# Xenopus tropicalis stage 41 tadpoles expressing human IMPDH2 S160del versus uninjected siblings (HILIC positive mode)

Embryos were injected at the two-cell stage with mRNA for human IMPDH2 carrying the gain-of-function S160del variant, and whole tadpoles were compared with uninjected clutch-mates at stage 41. IMPDH2 oxidises IMP to XMP, which commits purine synthesis to the guanine nucleotide branch.

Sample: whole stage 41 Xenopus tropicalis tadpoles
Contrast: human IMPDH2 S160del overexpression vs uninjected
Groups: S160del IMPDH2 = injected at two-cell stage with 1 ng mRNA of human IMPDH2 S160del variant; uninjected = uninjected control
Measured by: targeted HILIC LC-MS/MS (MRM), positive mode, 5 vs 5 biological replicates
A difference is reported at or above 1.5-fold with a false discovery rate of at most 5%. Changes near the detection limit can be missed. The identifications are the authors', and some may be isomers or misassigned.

Of 98 compounds compared, 16 were higher and 14 lower in “S160del IMPDH2” than in “uninjected”.

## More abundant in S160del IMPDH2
Guanine — 4.6x, 5/5 agree
Ornithine — 2.6x, 5/5 agree
XMP — 2.6x, 5/5 agree
GMP — 2.5x, 5/5 agree
Dihydrouracil — 2.1x, 5/5 agree
Guanosine — 2.1x, 5/5 agree
Lysine — 2x, 5/5 agree
Homoarginine — 1.8x, 5/5 agree
Tyrosine — 1.8x, 5/5 agree
Ethanolamine — 1.8x, 5/5 agree
S-Methylcysteine — 1.8x, 5/5 agree
Deoxyguanosine — 1.8x, 5/5 agree
Glutamine — 1.8x, 5/5 agree
Isoleucine or Alloisoleucine — 1.7x, 5/5 agree
Leucine or Norleucine — 1.6x, 5/5 agree
Valine — 1.6x, 5/5 agree

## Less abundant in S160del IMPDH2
Selenomethionine — 3.3x, 5/5 agree
Phosphorylcholine — 2.3x, 5/5 agree
2-Aminoisobutyric acid — 2.2x, 5/5 agree
Inosine — 2.1x, 5/5 agree
Carnosine — 1.9x, 5/5 agree
5-Aminovaleric acid — 1.8x, 5/5 agree
Homocitrulline — 1.8x, 5/5 agree
Uridine — 1.8x, 5/5 agree
Deoxycytidine — 1.7x, 5/5 agree
beta-Alanine — 1.6x, 5/5 agree
Cysteinylglycine — 1.6x, 5/5 agree
Aspartic acid — 1.6x, 5/5 agree
NAD+ — 1.5x, 5/5 agree
DOPA — 1.5x, 5/5 agree

XMP, GMP, guanosine, deoxyguanosine and guanine rise, while inosine falls, which is the pattern expected from heightened IMP-to-XMP conversion. Branched-chain amino acids, lysine and ornithine also rise. Because this comparison is against uninjected animals, part of the difference could come from mRNA injection or from overexpressing the enzyme at all, not only from the variant.